# C-type lectin domain family 2 member L (CLEC2L) in Homo sapiens

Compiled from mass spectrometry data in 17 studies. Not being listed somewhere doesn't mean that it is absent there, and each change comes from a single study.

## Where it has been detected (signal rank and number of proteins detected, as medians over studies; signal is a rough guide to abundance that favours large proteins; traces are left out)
- brainstem: no. 1400 of 4000 (1 study)
- cerebral cortex: no. 1800 of 6100 (2 studies, 1500 to 2000)
- blood platelets: no. 1800 of 4100 (1 study)
- white matter: no. 2100 of 5200 (2 studies, 1800 to 2500)
- Purkinje cells: no. 1800 of 3400 (1 study)
- substantia nigra: no. 2300 of 5200 (1 study)
- platelets: no. 2100 of 3500 (3 studies, 1500 to 2300)
- peripheral blood mononuclear cells: no. 3100 of 6600 (1 study)
- frontal cortex: no. 2600 of 4100 (1 study)
- temporal cortex: no. 3000 of 5300 (1 study)
- prefrontal cortex: no. 4600 of 8500 (1 study)

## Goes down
- semantic dementia vs non-demented controls, in laser-microdissected grey matter of temporal cortex from human post-mortem brain: 1.5× (n=22)

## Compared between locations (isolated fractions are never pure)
- density fraction 8 vs fraction 1, in extracellular vesicles isolated by density gradient from postmortem brain tissue of individuals with Alzheimer's disease: 2× lower (n=5)
- isolated cerebral vessels vs bulk cortical tissue, in cortical brain tissue of healthy adult humans: 16× lower (n=4)